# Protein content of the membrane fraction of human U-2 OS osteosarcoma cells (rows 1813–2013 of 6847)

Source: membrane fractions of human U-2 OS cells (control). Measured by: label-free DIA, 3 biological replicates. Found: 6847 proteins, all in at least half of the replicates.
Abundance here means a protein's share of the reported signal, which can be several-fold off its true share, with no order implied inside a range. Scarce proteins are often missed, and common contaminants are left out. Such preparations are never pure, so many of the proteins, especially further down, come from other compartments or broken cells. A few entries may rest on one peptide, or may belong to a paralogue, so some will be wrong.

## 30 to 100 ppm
  AAAS Aladin | usual location: nucleus and nuclear pore complex
  ABCE1 ATP-binding cassette sub-family E member 1 | usual location: cytoplasm and mitochondrion
  ACP2 Lysosomal acid phosphatase | usual location: lysosome
  ACSL1 Long-chain-fatty-acid--CoA ligase 1 | usual location: mitochondrion and peroxisome
  ACSL4 Long-chain-fatty-acid--CoA ligase 4 | usual location: mitochondrion and peroxisome
  ADD3 Gamma-adducin | usual location: cytoplasm and cytoskeleton
  ADGRE5 Adhesion G protein-coupled receptor E5 | usual location: cell membrane and secreted
  AFG3L2 Mitochondrial inner membrane m-AAA protease component AFG3L2 | usual location: mitochondrion
  AIFM2 Ferroptosis suppressor protein 1 | usual location: lipid droplet and cell membrane
  ANAPC13 Anaphase-promoting complex subunit 13 | usual location: nucleus
  ANLN Anillin | usual location: nucleus and cytoplasm
  APEX1 DNA repair nuclease/redox regulator APEX1 | usual location: nucleus and nucleolus
  ARHGAP10 Rho GTPase-activating protein 10 | usual location: cytoplasm and perinuclear region
  ARHGEF2 Rho guanine nucleotide exchange factor 2 | usual location: cytoplasm and cytoskeleton
  ARMCX3 Armadillo repeat-containing X-linked protein 3 | usual location: mitochondrion and cytoplasm
  ARPC5 Actin-related protein 2/3 complex subunit 5 | usual location: cytoplasm and cytoskeleton
  ATAD3A ATPase family AAA domain-containing protein 3A | usual location: mitochondrion
  ATP5MJ ATP synthase F(0) complex subunit j, mitochondrial | usual location: mitochondrion
  ATP6V1C1 V-type proton ATPase subunit C 1 | usual location: cytoplasmic vesicle and secretory vesicle
  ATP6V1F V-type proton ATPase subunit F | usual location: cytoplasmic vesicle and secretory vesicle
  AXL Tyrosine-protein kinase receptor UFO | usual location: cell membrane
  B3GLCT Beta-1,3-glucosyltransferase | usual location: endoplasmic reticulum
  BABAM2 BRISC and BRCA1-A complex member 2 | usual location: cytoplasm and nucleus
  BAG6 Large proline-rich protein BAG6 | usual location: cytoplasm and cytosol
  BCKDHB 2-oxoisovalerate dehydrogenase subunit beta, mitochondrial | usual location: mitochondrion
  BDH1 D-beta-hydroxybutyrate dehydrogenase, mitochondrial | usual location: mitochondrion
  BLMH Bleomycin hydrolase | usual location: cytoplasm and cytoplasmic granule
  BTD Biotinidase | usual location: secreted and extracellular space
  BUD31 Protein BUD31 homolog | usual location: nucleus
  CACNA2D1 Voltage-dependent calcium channel subunit alpha-2/delta-1 | usual location: membrane and cell membrane
  CALB2 Calretinin | usual location: synapse and cell projection
  CALCOCO2 Calcium-binding and coiled-coil domain-containing protein 2 | usual location: cytoplasm and perinuclear region
  CANT1 Soluble calcium-activated nucleotidase 1 | usual location: endoplasmic reticulum and Golgi
  CD2BP2 CD2 antigen cytoplasmic tail-binding protein 2 | usual location: cytoplasm and nucleus
  CD47 Leukocyte surface antigen CD47 | usual location: cell membrane
  CDH11 Cadherin-11 | usual location: cell membrane
  CDK5RAP1 Mitochondrial tRNA methylthiotransferase CDK5RAP1 | usual location: mitochondrion
  CHERP Calcium homeostasis endoplasmic reticulum protein | usual location: cytoplasm and perinuclear region
  CLEC11A C-type lectin domain family 11 member A | usual location: cytoplasm and secreted
  COPE Coatomer subunit epsilon | usual location: cytoplasm and Golgi
  COQ6 Ubiquinone biosynthesis monooxygenase COQ6, mitochondrial | usual location: mitochondrion and Golgi
  COQ7 NADPH-dependent 3-demethoxyubiquinone 3-hydroxylase, mitochondrial | usual location: mitochondrion and nucleus
  CPD Carboxypeptidase D | usual location: cell membrane
  CPNE2 Copine-2 | usual location: cytoplasm and nucleus
  CTDSPL2 CTD small phosphatase-like protein 2
  DDX19B ATP-dependent RNA helicase DDX19B | usual location: cytoplasm and nucleus
  DHRS4 Dehydrogenase/reductase SDR family member 4 | usual location: peroxisome and nucleus
  DST Dystonin | usual location: cytoplasm and cytoskeleton
  DYNLT1 Dynein light chain Tctex-type 1 | usual location: Golgi and cytoplasm
  ECHDC1 Ethylmalonyl-CoA decarboxylase | usual location: cytoplasm and cytosol
  EDC4 Enhancer of mRNA-decapping protein 4 | usual location: cytoplasm and p-body
  EHBP1L1 EH domain-binding protein 1-like protein 1 | usual location: endosome
  EIF3B Eukaryotic translation initiation factor 3 subunit B | usual location: cytoplasm and stress granule
  EIF3F Eukaryotic translation initiation factor 3 subunit F | usual location: cytoplasm
  EIF3G Eukaryotic translation initiation factor 3 subunit G | usual location: cytoplasm and nucleus
  EIF3L Eukaryotic translation initiation factor 3 subunit L | usual location: cytoplasm
  EIF4B Eukaryotic translation initiation factor 4B
  EMC4 ER membrane protein complex subunit 4 | usual location: endoplasmic reticulum
  EPDR1 Mammalian ependymin-related protein 1 | usual location: lysosome and secreted
  ERGIC3 Endoplasmic reticulum-Golgi intermediate compartment protein 3 | usual location: endoplasmic reticulum and Golgi
  ERLEC1 Endoplasmic reticulum lectin 1 | usual location: endoplasmic reticulum
  ESYT2 Extended synaptotagmin-2 | usual location: cell membrane and endoplasmic reticulum
  EXOC5 Exocyst complex component 5 | usual location: cytoplasm and midbody
  EXOC7 Exocyst complex component 7 | usual location: cytoplasm and cytosol
  FAM136A Protein FAM136A
  FAM98A Protein FAM98A
  GCDH Glutaryl-CoA dehydrogenase, mitochondrial | usual location: mitochondrion
  GLYR1 Cytokine-like nuclear factor N-PAC | usual location: nucleus and chromosome
  GMFB Glia maturation factor beta
  GNG10 Guanine nucleotide-binding protein G(I)/G(S)/G(O) subunit gamma-10 | usual location: cell membrane
  GOLPH3 Golgi phosphoprotein 3 | usual location: Golgi and mitochondrion
  GPC4 Glypican-4 | usual location: cell membrane and secreted
  GPI Glucose-6-phosphate isomerase | usual location: cytoplasm and secreted
  GTF2H2 General transcription factor IIH subunit 2 | usual location: nucleus
  GTF3C1 General transcription factor 3C polypeptide 1 | usual location: nucleus
  GTPBP3 5-taurinomethyluridine-[tRNA] synthase subunit GTPB3, mitochondrial | usual location: mitochondrion and cytoplasm
  HAX1 HCLS1-associated protein X-1 | usual location: mitochondrion and endoplasmic reticulum
  HP1BP3 Heterochromatin protein 1-binding protein 3 | usual location: nucleus and chromosome
  HSDL1 Inactive hydroxysteroid dehydrogenase-like protein 1 | usual location: mitochondrion
  HSP90AB4P Putative heat shock protein HSP 90-beta 4 | usual location: cytoplasm
  IBA57 Iron-sulfur cluster assembly factor IBA57, mitochondrial | usual location: mitochondrion
  IDH1 Isocitrate dehydrogenase [NADP] cytoplasmic | usual location: cytoplasm and cytosol
  ILK Scaffold protein ILK | usual location: cell junction and focal adhesion
  IMMT MICOS complex subunit MIC60 | usual location: mitochondrion
  ISY1 Pre-mRNA-splicing factor ISY1 homolog | usual location: nucleus
  ITGA6 Integrin alpha-6 | usual location: cell membrane
  KDM2A Lysine-specific demethylase 2A | usual location: nucleus and nucleoplasm
  KDSR 3-ketodihydrosphingosine reductase | usual location: endoplasmic reticulum
  LSM14B Protein LSM14 homolog B | usual location: cytoplasm and cytoplasmic ribonucleoprotein granule
  MAGT1 Dolichyl-diphosphooligosaccharide--protein glycosyltransferase subunit MAGT1 | usual location: cell membrane and endoplasmic reticulum
  MAK16 Protein MAK16 homolog | usual location: nucleus and nucleolus
  MAP1LC3B2 Microtubule-associated protein 1 light chain 3 beta 2 | usual location: cytoplasmic vesicle and autophagosome membrane
  MARCHF5 E3 ubiquitin-protein ligase MARCHF5 | usual location: mitochondrion and endoplasmic reticulum
  MARS2 Methionine--tRNA ligase, mitochondrial | usual location: mitochondrion
  MELTF Melanotransferrin | usual location: cell membrane
  MFSD5 Molybdate-anion transporter | usual location: cell membrane
  MIPEP Mitochondrial intermediate peptidase | usual location: mitochondrion
  MNAT1 CDK-activating kinase assembly factor MAT1 | usual location: nucleus
  MOXD1 DBH-like monooxygenase protein 1 | usual location: endoplasmic reticulum
  MRPL53 Large ribosomal subunit protein mL53 | usual location: mitochondrion
  MRPS18C Small ribosomal subunit protein bS18m | usual location: mitochondrion
  MTDH Protein LYRIC | usual location: endoplasmic reticulum and nucleus
  MTO1 5-taurinomethyluridine-[tRNA] synthase subunit MTO1, mitochondrial | usual location: mitochondrion
  MTX1 Metaxin-1 | usual location: membrane and mitochondrion
  MXRA7 Matrix-remodeling-associated protein 7 | usual location: membrane
  NCAPD2 Condensin complex subunit 1 | usual location: nucleus and cytoplasm
  NCAPH Condensin complex subunit 2 | usual location: nucleus and cytoplasm
  NDUFA11 NADH dehydrogenase [ubiquinone] 1 alpha subcomplex subunit 11 | usual location: mitochondrion
  NDUFA2 NADH dehydrogenase [ubiquinone] 1 alpha subcomplex subunit 2 | usual location: mitochondrion
  NDUFS6 NADH dehydrogenase [ubiquinone] iron-sulfur protein 6, mitochondrial | usual location: mitochondrion
  NDUFS7 NADH dehydrogenase [ubiquinone] iron-sulfur protein 7, mitochondrial | usual location: mitochondrion
  NFS1 Cysteine desulfurase | usual location: mitochondrion and cytoplasm
  NHERF1 Na(+)/H(+) exchange regulatory cofactor NHE-RF1 | usual location: cytoplasm and apical cell membrane
  NME2P1 Putative nucleoside diphosphate kinase
  NNMT Nicotinamide N-methyltransferase | usual location: cytoplasm
  NOL9 Polynucleotide 5'-hydroxyl-kinase NOL9 | usual location: nucleus and nucleolus
  NOP14 Nucleolar protein 14 | usual location: nucleus and nucleolus
  NOP16 Nucleolar protein 16 | usual location: nucleus and nucleolus
  NSA2 Ribosome biogenesis protein NSA2 homolog | usual location: nucleus and nucleolus
  NSUN2 RNA cytosine C(5)-methyltransferase NSUN2 | usual location: nucleus and nucleolus
  NUDT16L1 Tudor-interacting repair regulator protein | usual location: nucleus
  NUP35 Nucleoporin NUP35 | usual location: nucleus and nuclear pore complex
  OGDHL 2-oxoglutarate dehydrogenase-like, mitochondrial | usual location: mitochondrion
  PALS1 Protein PALS1 | usual location: Golgi and cell membrane
  PAM Peptidyl-glycine alpha-amidating monooxygenase | usual location: cytoplasmic vesicle and secretory vesicle membrane
  PARP14 Protein mono-ADP-ribosyltransferase PARP14 | usual location: nucleus and cytoplasm
  PCCA Propionyl-CoA carboxylase alpha chain, mitochondrial | usual location: mitochondrion
  PDAP1 28 kDa heat- and acid-stable phosphoprotein
  PIGT GPI-anchor transamidase component PIGT | usual location: endoplasmic reticulum
  PKP4 Plakophilin-4 | usual location: cell junction and desmosome
  PLBD2 Putative phospholipase B-like 2 | usual location: lysosome
  PNN Pinin | usual location: nucleus and cell junction
  POGLUT1 Protein O-glucosyltransferase 1 | usual location: endoplasmic reticulum
  PPAN Suppressor of SWI4 1 homolog | usual location: nucleus and nucleolus
  PPP1R14B Protein phosphatase 1 regulatory subunit 14B | usual location: cytoplasm
  PRPF4 U4/U6 small nuclear ribonucleoprotein Prp4 | usual location: nucleus
  PSMD11 26S proteasome non-ATPase regulatory subunit 11 | usual location: nucleus and cytoplasm
  PTPN2 Tyrosine-protein phosphatase non-receptor type 2 | usual location: endoplasmic reticulum and nucleus
  RAB13 Ras-related protein Rab-13 | usual location: cell membrane and cytoplasmic vesicle membrane
  RBM12 RNA-binding protein 12 | usual location: nucleus
  RBM42 RNA-binding protein 42 | usual location: nucleus and cytoplasm
  RECQL ATP-dependent DNA helicase Q1 | usual location: nucleus
  RHOT1 Mitochondrial Rho GTPase 1 | usual location: mitochondrion
  RNASET2 Ribonuclease T2 | usual location: secreted and lysosome
  RNF2 E3 ubiquitin-protein ligase RING2 | usual location: nucleus and cytoplasm
  RPL19 Large ribosomal subunit protein eL19 | usual location: cytoplasm
  RPL29 Large ribosomal subunit protein eL29 | usual location: cytoplasm
  RSL24D1 Probable ribosome biogenesis protein RLP24 | usual location: nucleus and nucleolus
  SAP18 Histone deacetylase complex subunit SAP18 | usual location: nucleus and cytoplasm
  SCAMP3 Secretory carrier-associated membrane protein 3 | usual location: membrane
  SEMA7A Semaphorin-7A | usual location: cell membrane
  SEPTIN10 Septin-10 | usual location: cytoplasm and cytoskeleton
  SF3B5 Splicing factor 3B subunit 5 | usual location: nucleus
  SHPRH E3 ubiquitin-protein ligase SHPRH
  SLC16A1 Monocarboxylate transporter 1 | usual location: cell membrane and basolateral cell membrane
  SLC27A4 Long-chain fatty acid transport protein 4 | usual location: endoplasmic reticulum
  SLC30A1 Proton-coupled zinc antiporter SLC30A1 | usual location: cell membrane and basolateral cell membrane
  SLC35B2 Adenosine 3'-phospho 5'-phosphosulfate transporter 1 | usual location: Golgi
  SLC5A6 Sodium-dependent multivitamin transporter | usual location: cell membrane and apical cell membrane
  SMARCA4 SWI/SNF-related matrix-associated actin-dependent regulator of chromatin subfamily A member 4 | usual location: nucleus
  SMC1A Structural maintenance of chromosomes protein 1A | usual location: nucleus and chromosome
  SMIM7 Small integral membrane protein 7 | usual location: membrane
  SNX12 Sorting nexin-12 | usual location: membrane
  SNX19 Sorting nexin-19 | usual location: early endosome membrane and cytoplasmic vesicle membrane
  SON Protein SON | usual location: nucleus
  SPTLC2 Serine palmitoyltransferase 2 | usual location: endoplasmic reticulum
  SSRP1 FACT complex subunit SSRP1 | usual location: nucleus and nucleolus
  STEAP3 Metalloreductase STEAP3 | usual location: endosome membrane
  STK24 Serine/threonine-protein kinase 24 | usual location: cytoplasm and nucleus
  STX16 Syntaxin-16 | usual location: Golgi and cytoplasm
  STX3 Syntaxin-3 | usual location: apical cell membrane and nucleus
  STX8 Syntaxin-8 | usual location: membrane
  STXBP4 Syntaxin-binding protein 4 | usual location: cytoplasm
  SYAP1 Synapse-associated protein 1 | usual location: cytoplasm and perinuclear region
  SYMPK Symplekin | usual location: cytoplasm and cytoskeleton
  SYVN1 E3 ubiquitin-protein ligase synoviolin | usual location: endoplasmic reticulum
  TEFM Transcription elongation factor, mitochondrial | usual location: mitochondrion
  TFB1M Dimethyladenosine transferase 1, mitochondrial | usual location: mitochondrion
  TIMP1 Metalloproteinase inhibitor 1 | usual location: secreted
  TMED1 Transmembrane emp24 domain-containing protein 1 | usual location: cell membrane and endoplasmic reticulum
  TMEM263 Transmembrane protein 263 | usual location: membrane
  TMEM30A Cell cycle control protein 50A | usual location: membrane and cell membrane
  TMEM65 Transmembrane protein 65 | usual location: cell membrane and mitochondrion
  TOLLIP Toll-interacting protein | usual location: cytoplasm and endosome
  TRA2A Transformer-2 protein homolog alpha | usual location: nucleus
  TRIM25 E3 ubiquitin/ISG15 ligase TRIM25 | usual location: cytoplasm and stress granule
  TRIM27 Zinc finger protein RFP | usual location: nucleus and cytoplasm
  TUBB4A Tubulin beta-4A chain | usual location: cytoplasm and cytoskeleton
  U2SURP U2 snRNP-associated SURP motif-containing protein | usual location: nucleus
  UBE2V1 Ubiquitin-conjugating enzyme E2 variant 1 | usual location: nucleus
  USP5 Ubiquitin carboxyl-terminal hydrolase 5 | usual location: cytoplasm and stress granule
  USP7 Ubiquitin carboxyl-terminal hydrolase 7 | usual location: nucleus and cytoplasm
  UTP6 U3 small nucleolar RNA-associated protein 6 homolog | usual location: nucleus and nucleolus
  VAMP2 Vesicle-associated membrane protein 2 | usual location: cytoplasmic vesicle and secretory vesicle
  VCL Vinculin | usual location: cell membrane and cell junction
  VMA21 Vacuolar ATPase assembly integral membrane protein VMA21 | usual location: endoplasmic reticulum and cytoplasmic vesicle
  VPS18 Vacuolar protein sorting-associated protein 18 homolog | usual location: late endosome membrane and lysosome
  WDR77 Methylosome protein WDR77 | usual location: nucleus and cytoplasm
  YLPM1 YLP motif-containing protein 1 | usual location: nucleus
  YME1L1 ATP-dependent zinc metalloprotease YME1L1 | usual location: mitochondrion
  ZC3H7B Zinc finger CCCH domain-containing protein 7B | usual location: nucleus